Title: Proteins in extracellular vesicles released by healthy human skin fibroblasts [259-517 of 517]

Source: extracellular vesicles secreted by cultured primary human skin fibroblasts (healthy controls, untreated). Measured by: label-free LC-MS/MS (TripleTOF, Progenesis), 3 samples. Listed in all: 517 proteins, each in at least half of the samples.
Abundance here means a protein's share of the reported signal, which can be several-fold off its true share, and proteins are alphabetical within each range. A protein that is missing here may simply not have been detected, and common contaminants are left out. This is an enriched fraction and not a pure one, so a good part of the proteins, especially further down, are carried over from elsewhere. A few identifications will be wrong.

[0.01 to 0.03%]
* ACO2 (Aconitate hydratase, mitochondrial)	known location: mitochondrion
* ADCY10 (Adenylate cyclase type 10)	known location: cell membrane and cytoplasm
* AEBP1 (Adipocyte enhancer-binding protein 1)	known location: secreted and cytoplasm
* AGRN (Agrin)	known location: secreted and extracellular space
* AHNAK2 (Protein AHNAK2)	known location: nucleus
* AIDA (Axin interactor, dorsalization-associated protein)
* ALCAM (CD166 antigen)	known location: cell membrane and cell projection
* ANO6 (Anoctamin-6)	known location: cell membrane
* ANXA7 (Annexin A7)
* APOD (Apolipoprotein D)	known location: secreted
* ARHGDIA (Rho GDP-dissociation inhibitor 1)	known location: cytoplasm
* ASPM (Abnormal spindle-like microcephaly-associated protein)	known location: cytoplasm and cytoskeleton
* ATP1B3 (Sodium/potassium-transporting ATPase subunit beta-3)	known location: apical cell membrane and basolateral cell membrane
* B4GALT1 (Beta-1,4-galactosyltransferase 1)	known location: Golgi and cell membrane
* BST1 (ADP-ribosyl cyclase/cyclic ADP-ribose hydrolase 2)	known location: cell membrane
* CACNA2D1 (Voltage-dependent calcium channel subunit alpha-2/delta-1)	known location: membrane and cell membrane
* CALD1 (Caldesmon)	known location: cytoplasm and cytoskeleton
* CALU (Calumenin)	known location: endoplasmic reticulum and Golgi
* CAP1 (Adenylyl cyclase-associated protein 1)	known location: cell membrane
* CASK (Peripheral plasma membrane protein CASK)	known location: nucleus and cytoplasm
* CCT2 (T-complex protein 1 subunit beta)	known location: cytoplasm
* CCT8 (T-complex protein 1 subunit theta)	known location: cytoplasm and cytoskeleton
* CD248 (Endosialin)	known location: membrane
* CDH13 (Cadherin-13)	known location: cell membrane and cytoplasm
* CDH2 (Cadherin-2)	known location: cell membrane and sarcolemma
* CFL2 (Cofilin-2)	known location: nucleus and cytoplasm
* CHD9 (Chromodomain-helicase-DNA-binding protein 9)	known location: cytoplasm and nucleus
* COL2A1 (Collagen alpha-1(II) chain)	known location: secreted and extracellular space
* COPA (Coatomer subunit alpha)	known location: cytoplasm and Golgi
* CORO1C/PTPRD (Coronin-1C)	known location: cell membrane and cell projection
* CPNE3/CPNE6/CPNE8/… (Copine-3)	known location: nucleus and cytoplasm
* CSRP1 (Cysteine and glycine-rich protein 1)	known location: nucleus
* CYFIP1 (Cytoplasmic FMR1-interacting protein 1)	known location: cytoplasm and perinuclear region
* DDAH2 (Putative hydrolase DDAH2)	known location: cytoplasm and mitochondrion
* DIRAS2 (GTP-binding protein Di-Ras2)	known location: cell membrane
* DPP4 (Dipeptidyl peptidase 4)	known location: secreted and cell membrane
* DPYSL2/CRMP1 (Dihydropyrimidinase-related protein 2)	known location: cytoplasm and cytosol
* DSTN (Destrin)
* EHD1 (EH domain-containing protein 1)	known location: recycling endosome membrane and early endosome membrane
* EHD2 (EH domain-containing protein 2)	known location: cell membrane and membrane
* EIF4A1/EIF4A2/EIF4A3 (Eukaryotic initiation factor 4A-I)	known location: cytoplasm and perinuclear region
* EIF5A/EIF5AL1/EIF5A2 (Eukaryotic translation initiation factor 5A-1)	known location: cytoplasm and nucleus
* ELN (Elastin)	known location: secreted and extracellular space
* ENG (Endoglin)	known location: cell membrane
* ENO2/ENO3 (Gamma-enolase)	known location: cytoplasm and cell membrane
* ENPP1 (Ectonucleotide pyrophosphatase/phosphodiesterase family member 1)	known location: cell membrane and basolateral cell membrane
* EPRS1 (Bifunctional glutamate/proline--tRNA ligase)	known location: cytoplasm and cytosol
* EZR/CROCC (Ezrin)	known location: apical cell membrane and cell projection
* FBLN2 (Fibulin-2)	known location: secreted and extracellular space
* FBN1 (Fibrillin-1)	known location: secreted and extracellular space
* FLNB (Filamin-B)	known location: cytoplasm and cell cortex
* FLOT2 (Flotillin-2)	known location: cell membrane and membrane
* FTH1 (Ferritin heavy chain)	known location: cytoplasm and lysosome
* GARS1 (Glycine--tRNA ligase)	known location: cytoplasm and cell projection
* GAS6 (Growth arrest-specific protein 6)	known location: secreted
* GLCE (D-glucuronyl C5-epimerase)	known location: Golgi
* GNA11 (Guanine nucleotide-binding protein subunit alpha-11)	known location: cell membrane and cytoplasm
* GNAS (Guanine nucleotide-binding protein G(s) subunit alpha isoforms short)	known location: cell membrane
* GNB2 (Guanine nucleotide-binding protein G(I)/G(S)/G(T) subunit beta-2)	known location: cytoplasm and perinuclear region
* GPC1 (Glypican-1)	known location: cell membrane and endosome
* GREM1/GREM2 (Gremlin-1)	known location: secreted
* H2BC11/H2BC17/H2BC3/… (Histone H2B type 1-J)	known location: nucleus and chromosome
* HNRNPU (Heterogeneous nuclear ribonucleoprotein U)	known location: nucleus and chromosome
* HSP90B1 (Endoplasmin)	known location: endoplasmic reticulum and sarcoplasmic reticulum lumen
* HSPA1L (Heat shock 70 kDa protein 1-like)
* HSPA6 (Heat shock 70 kDa protein 6)
* IGFBP5 (Insulin-like growth factor-binding protein 5)	known location: secreted and cytoplasm
* IL17RD (Interleukin-17 receptor D)	known location: Golgi and cell membrane
* ITGA5 (Integrin alpha-5)	known location: cell membrane and cell junction
* ITGB5 (Integrin beta-5)	known location: cell membrane
* JAKMIP3 (Janus kinase and microtubule-interacting protein 3)	known location: Golgi
* KIF5B (Kinesin-1 heavy chain)	known location: cytoplasm and cytoskeleton
* KIF5C (Kinesin heavy chain isoform 5C)	known location: cytoplasm and cytoskeleton
* KPNB1 (Importin subunit beta-1)	known location: cytoplasm and nucleus
* LDHB (L-lactate dehydrogenase B chain)	known location: cytoplasm and mitochondrion
* LRRC15 (Leucine-rich repeat-containing protein 15)	known location: cell membrane
* MAP4K4 (Mitogen-activated protein kinase kinase kinase kinase 4)	known location: cytoplasm
* MAP7 (Ensconsin)	known location: cytoplasm and perinuclear region
* MDH2 (Malate dehydrogenase, mitochondrial)	known location: mitochondrion
* MFAP4 (Microfibril-associated glycoprotein 4)	known location: secreted and extracellular space
* MMP14 (Matrix metalloproteinase-14)	known location: cell membrane and melanosome
* MOXD1 (DBH-like monooxygenase protein 1)	known location: endoplasmic reticulum
* MTHFD1 (C-1-tetrahydrofolate synthase, cytoplasmic)	known location: cytoplasm
* MYADM (Myeloid-associated differentiation marker)	known location: membrane
* MYH11/MYH14/MYH10 (Myosin-11)	known location: melanosome
* MYO1D (Unconventional myosin-Id)	known location: cytoplasm and perikaryon
* NIBAN2 (Protein Niban 2)	known location: cytoplasm and cytosol
* NID2 (Nidogen-2)	known location: secreted and extracellular space
* NIN (Ninein)	known location: cytoplasm and cytoskeleton
* NME2 (Nucleoside diphosphate kinase B)	known location: cytoplasm and cell projection
* NPTN (Neuroplastin)	known location: cell membrane and postsynaptic density
* NRAS/HRAS/KRAS (GTPase NRas)	known location: cell membrane and Golgi
* NRP1 (Neuropilin-1)	known location: secreted and mitochondrion
* OLFML3 (Olfactomedin-like protein 3)	known location: secreted
* PDIA3 (Protein disulfide-isomerase A3)	known location: endoplasmic reticulum and melanosome
* PLXNB2 (Plexin-B2)	known location: cell membrane
* PPIB (Peptidyl-prolyl cis-trans isomerase B)	known location: virion and endoplasmic reticulum
* PRDX4 (Peroxiredoxin-4)	known location: cytoplasm and endoplasmic reticulum
* PSAT1 (Phosphoserine aminotransferase)
* PSMC2 (26S proteasome regulatory subunit 7)	known location: cytoplasm
* PSMC3 (26S proteasome regulatory subunit 6A)	known location: cytoplasm and nucleus
* PTX3 (Pentraxin-related protein PTX3)	known location: secreted
* RAB3D/RAB3A/RAB3B/… (Ras-related protein Rab-3D)	known location: cell membrane
* RAB5C/RAB5B (Ras-related protein Rab-5C)	known location: cell membrane and early endosome membrane
* RAB6A/RAB6B (Ras-related protein Rab-6A)	known location: Golgi and cytoplasmic vesicle
* RDX (Radixin)	known location: cell membrane and cytoplasm
* RFTN1 (Raftlin)	known location: cell membrane and cytoplasm
* RHOA/RHOB (Transforming protein RhoA)	known location: cell membrane and cytoplasm
* RPL13A/RPL13AP3 (Large ribosomal subunit protein uL13)	known location: cytoplasm
* RPL15 (Large ribosomal subunit protein eL15)	known location: cytoplasm
* RPL18A (Large ribosomal subunit protein eL20)	known location: cytoplasm
* RPL3/RPL3L (Large ribosomal subunit protein uL3)	known location: nucleus and nucleolus
* RPL35 (Large ribosomal subunit protein uL29)	known location: cytoplasm
* RPL7 (Large ribosomal subunit protein uL30)	known location: cytoplasm
* RPL8 (Large ribosomal subunit protein uL2)	known location: cytoplasm
* RPS3 (Small ribosomal subunit protein uS3)	known location: cytoplasm and nucleus
* RPS5 (Small ribosomal subunit protein uS7)	known location: cytoplasm and nucleus
* RRAS2 (Ras-related protein R-Ras2)	known location: cell membrane and Golgi
* RUVBL2 (RuvB-like 2)	known location: nucleus and nucleoplasm
* SARS2 (Serine--tRNA ligase, mitochondrial)	known location: mitochondrion
* SEC23A (Protein transport protein Sec23A)	known location: cytoplasmic vesicle and copii-coated vesicle membrane
* SEC31A (Protein transport protein Sec31A)	known location: cytoplasm and cytoplasmic vesicle
* SEC31B/SYNCRIP/RBBP4 (Protein transport protein Sec31B)	known location: cytoplasm and cytoplasmic vesicle
* SEPTIN2 (Septin-2)	known location: cytoplasm and cytoskeleton
* SEPTIN7 (Septin-7)	known location: cytoplasm and chromosome
* SERPINE1 (Plasminogen activator inhibitor 1)	known location: secreted
* SLC1A4 (Neutral amino acid transporter A)	known location: membrane and melanosome
* SLC7A5/SLC7A6/SLC7A7 (Large neutral amino acids transporter small subunit 1)	known location: apical cell membrane and cell membrane
* SNTB2 (Beta-2-syntrophin)	known location: membrane and cytoplasmic vesicle
* STAT1 (Signal transducer and activator of transcription 1-alpha/beta)	known location: cytoplasm and nucleus
* THBS2 (Thrombospondin-2)
* TMED10 (Transmembrane emp24 domain-containing protein 10)	known location: endoplasmic reticulum and Golgi
* TNC (Tenascin)	known location: secreted and extracellular space
* TP53BP2 (Apoptosis-stimulating of p53 protein 2)	known location: cytoplasm and perinuclear region
* TPM3/TPM1 (Tropomyosin alpha-3 chain)	known location: cytoplasm and cytoskeleton
* TPM4/TPM2 (Tropomyosin alpha-4 chain)	known location: cytoplasm and cytoskeleton
* TPT1 (Translationally-controlled tumor protein)	known location: cytoplasm
* TUBB2A/TUBB2B (Tubulin beta-2A chain)	known location: cytoplasm and cytoskeleton
* UCHL1 (Ubiquitin carboxyl-terminal hydrolase isozyme L1)	known location: cytoplasm and endoplasmic reticulum
* WDR87 (WD repeat-containing protein 87)
* XIRP2/DNHD1/SIK3 (Xin actin-binding repeat-containing protein 2)	known location: cell junction
* YWHAG (14-3-3 protein gamma)	known location: cytoplasm and cytosol
* YWHAQ (14-3-3 protein theta)	known location: cytoplasm
* ZNF638 (Zinc finger protein 638)	known location: nucleus

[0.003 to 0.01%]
* ARF4 (ADP-ribosylation factor 4)	known location: Golgi and membrane
* ARF5 (ADP-ribosylation factor 5)	known location: Golgi and cytoplasm
* ATP2B1 (Plasma membrane calcium-transporting ATPase 1)	known location: cell membrane and basolateral cell membrane
* CCT3 (T-complex protein 1 subunit gamma)	known location: cytoplasm
* CCT4 (T-complex protein 1 subunit delta)	known location: cytoplasm and melanosome
* CLTCL1 (Clathrin heavy chain 2)	known location: cytoplasmic vesicle membrane and membrane
* COL18A1 (Collagen alpha-1(XVIII) chain)	known location: secreted and extracellular space
* CTNND1 (Catenin delta-1)	known location: cell junction and adherens junction
* DDAH1 (N(G),N(G)-dimethylarginine dimethylaminohydrolase 1)
* DMXL1 (DmX-like protein 1)
* EFEMP1 (EGF-containing fibulin-like extracellular matrix protein 1)	known location: secreted and extracellular space
* EVA1B/EVA1A (Protein eva-1 homolog B)	known location: membrane
* FSIP2 (Fibrous sheath-interacting protein 2)
* FTL (Ferritin light chain)	known location: cytoplasmic vesicle and autophagosome
* GAPDHS (Glyceraldehyde-3-phosphate dehydrogenase, testis-specific)	known location: cytoplasm
* GBF1 (Golgi-specific brefeldin A-resistance guanine nucleotide exchange factor 1)	known location: Golgi and endoplasmic reticulum
* GJA1 (Gap junction alpha-1 protein)	known location: cell membrane and cell junction
* GSS (Glutathione synthetase)
* HNRNPK (Heterogeneous nuclear ribonucleoprotein K)	known location: cytoplasm and nucleus
* IFITM1/IFITM3/IFITM2 (Interferon-induced transmembrane protein 1)	known location: cell membrane and lysosome
* KIF5A (Kinesin heavy chain isoform 5A)	known location: cytoplasm and perinuclear region
* LAMB1 (Laminin subunit beta-1)	known location: secreted and extracellular space
* LASP1 (LIM and SH3 domain protein 1)	known location: cytoplasm and cell cortex
* LCT/IFT56/PSMB8/… (Lactase/phlorizin hydrolase)	known location: apical cell membrane
* MEAK7 (MTOR-associated protein MEAK7)	known location: membrane and cytoplasm
* MKI67 (Proliferation marker protein Ki-67)	known location: chromosome and nucleus
* MYL12B/MYL12A/MYL9 (Myosin regulatory light chain 12B)
* NGFR (Tumor necrosis factor receptor superfamily member 16)	known location: cell membrane and cytoplasm
* NIBAN1 (Protein Niban 1)	known location: cytoplasm and membrane
* NID1 (Nidogen-1)	known location: secreted and extracellular space
* NME1 (Nucleoside diphosphate kinase A)	known location: cytoplasm and nucleus
* NUCB2 (Nucleobindin-2)	known location: Golgi and membrane
* NUMA1 (Nuclear mitotic apparatus protein 1)	known location: nucleus and nucleoplasm
* OCC1 (Overexpressed in colon carcinoma 1 protein)
* PARK7 (Parkinson disease protein 7)	known location: cell membrane and cytoplasm
* PCBP1 (Poly(rC)-binding protein 1)	known location: nucleus and cytoplasm
* PDCD6 (Programmed cell death protein 6)	known location: endoplasmic reticulum and cytoplasmic vesicle
* PEBP1 (Phosphatidylethanolamine-binding protein 1)	known location: cytoplasm
* PLAUR (Urokinase plasminogen activator surface receptor)	known location: cell membrane and cell projection
* PRDX5 (Peroxiredoxin-5, mitochondrial)	known location: mitochondrion and cytoplasm
* PSMA4 (Proteasome subunit alpha type-4)	known location: cytoplasm and nucleus
* PSMA5 (Proteasome subunit alpha type-5)	known location: cytoplasm and nucleus
* PTGFRN (Prostaglandin F2 receptor negative regulator)	known location: endoplasmic reticulum and Golgi
* RAB10/RAB35 (Ras-related protein Rab-10)	known location: cytoplasmic vesicle membrane and Golgi
* RAB27A (Ras-related protein Rab-27A)	known location: membrane and melanosome
* RAB31/RAB22A (Ras-related protein Rab-31)	known location: Golgi and early endosome
* RAP1A (Ras-related protein Rap-1A)	known location: cell membrane and cytoplasm
* RHOC (Rho-related GTP-binding protein RhoC)	known location: cell membrane and cleavage furrow
* RP2 (Protein XRP2)	known location: cell membrane and cell projection
* RPL10/RPL10L (Large ribosomal subunit protein uL16)	known location: cytoplasm
* RPL13 (Large ribosomal subunit protein eL13)	known location: cytoplasm
* RPL21 (Large ribosomal subunit protein eL21)	known location: cytoplasm and cytosol
* RPLP0/RPLP0P6 (Large ribosomal subunit protein uL10)	known location: nucleus and cytoplasm
* RPS15A (Small ribosomal subunit protein uS8)	known location: cytoplasm and nucleus
* RPS25 (Small ribosomal subunit protein eS25)	known location: cytoplasm
* RPS3A (Small ribosomal subunit protein eS1)	known location: cytoplasm and nucleus
* RPS4X/RPS4Y1/RPS4Y2 (Small ribosomal subunit protein eS4, X isoform)	known location: cytoplasm and nucleus
* SERPINB6 (Serpin B6)	known location: cytoplasm
* SERPINF1 (Pigment epithelium-derived factor)	known location: secreted and melanosome
* SLC16A3 (Monocarboxylate transporter 4)	known location: cell membrane and basolateral cell membrane
* SLC7A1 (High affinity cationic amino acid transporter 1)	known location: cell membrane
* SOD1 (Superoxide dismutase [Cu-Zn])	known location: cytoplasm and nucleus
* STAT4 (Signal transducer and activator of transcription 4)	known location: cytoplasm and nucleus
* STXBP3 (Syntaxin-binding protein 3)	known location: cytoplasm and cytosol
* THAP9 (DNA transposase THAP9)
* TUBA1B/TUBA4A (Tubulin alpha-1B chain)	known location: cytoplasm and cytoskeleton
* UACA (Uveal autoantigen with coiled-coil domains and ankyrin repeats)	known location: nucleus and cytoplasm
* UBA1 (Ubiquitin-like modifier-activating enzyme 1)	known location: cytoplasm and mitochondrion
* ZYX (Zyxin)	known location: cytoplasm and cytoskeleton

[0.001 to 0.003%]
* ACO1 (Cytoplasmic aconitate hydratase)	known location: cytoplasm and cytosol
* ARPC1B (Actin-related protein 2/3 complex subunit 1B)	known location: cytoplasm and cytoskeleton
* ATOSA (Atos homolog protein A)	known location: nucleus
* ATP1B1 (Sodium/potassium-transporting ATPase subunit beta-1)	known location: cell membrane and apical cell membrane
* ATP2A2 (Sarcoplasmic/endoplasmic reticulum calcium ATPase 2)	known location: endoplasmic reticulum and sarcoplasmic reticulum membrane
* CAPN2 (Calpain-2 catalytic subunit)	known location: cytoplasm and cell membrane
* CCT5 (T-complex protein 1 subunit epsilon)	known location: cytoplasm and cytoskeleton
* CDH11 (Cadherin-11)	known location: cell membrane
* EEF1D (Elongation factor 1-delta)	known location: nucleus
* GLO1 (Lactoylglutathione lyase)
* GNAI3 (Guanine nucleotide-binding protein G(i) subunit alpha-3)	known location: cytoplasm and cell membrane
* GOLGA7 (Golgin subfamily A member 7)	known location: Golgi
* GPI (Glucose-6-phosphate isomerase)	known location: cytoplasm and secreted
* HECTD1 (E3 ubiquitin-protein ligase HECTD1)
* HLA-A/HLA-H/HLA-G/… (HLA class I histocompatibility antigen, A alpha chain)	known location: cell membrane and endoplasmic reticulum
* ITGB3 (Integrin beta-3)	known location: cell membrane and cell projection
* JUP (Junction plakoglobin)	known location: cell junction and adherens junction
* LAMB2 (Laminin subunit beta-2)	known location: secreted and extracellular space
* MAP1B (Microtubule-associated protein 1B)	known location: cytoplasm and cytoskeleton
* MDH1 (Malate dehydrogenase, cytoplasmic)	known location: cytoplasm and cytosol
* PLPP3 (Phospholipid phosphatase 3)	known location: cell membrane and basolateral cell membrane
* POSTN (Periostin)	known location: Golgi and secreted
* PSAP (Prosaposin)	known location: lysosome and secreted
* PSMA6 (Proteasome subunit alpha type-6)	known location: cytoplasm and nucleus
* PXDN (Peroxidasin homolog)	known location: secreted and extracellular space
* RAB1B/RAB1C (Ras-related protein Rab-1B)	known location: cytoplasm and membrane
* RCN3 (Reticulocalbin-3)	known location: endoplasmic reticulum
* RGPD4/RGPD3 (RanBP2-like and GRIP domain-containing protein 4)
* RRAS (Ras-related protein R-Ras)	known location: cell membrane
* S100A13 (Protein S100-A13)	known location: cytoplasm and secreted
* SRI (Sorcin)	known location: cytoplasm and sarcoplasmic reticulum membrane
* ST13/ST13P4/ST13P5 (Hsc70-interacting protein)	known location: cytoplasm

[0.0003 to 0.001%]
* AKAP12 (A-kinase anchor protein 12)	known location: cytoplasm and cell cortex
* AKR1B1/AKR1A1 (Aldo-keto reductase family 1 member B1)	known location: cytoplasm
* CAND1 (Cullin-associated NEDD8-dissociated protein 1)	known location: cytoplasm and nucleus
* CAPG (Macrophage-capping protein)	known location: nucleus and cytoplasm
* DCAF4L1 (DDB1- and CUL4-associated factor 4-like protein 1)	known location: cytoplasm
* EEF1G (Elongation factor 1-gamma)
* HLA-DRB1 (HLA class II histocompatibility antigen, DRB1 beta chain)	known location: cell membrane and endoplasmic reticulum
* RAB14 (Ras-related protein Rab-14)	known location: recycling endosome and early endosome membrane
* SEPTIN6/SEPTIN11 (Septin-6)	known location: cytoplasm and cytoskeleton
* SH3GL1 (Endophilin-A2)	known location: cytoplasm and early endosome membrane

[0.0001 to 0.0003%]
* RAB8B (Ras-related protein Rab-8B)	known location: cell membrane and cytoplasmic vesicle

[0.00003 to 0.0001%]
* CHMP4B (Charged multivesicular body protein 4b)	known location: cytoplasm and cytosol
* PALS2 (Protein PALS2)	known location: membrane

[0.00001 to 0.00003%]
* LGALS3 (Galectin-3)	known location: cytoplasm and nucleus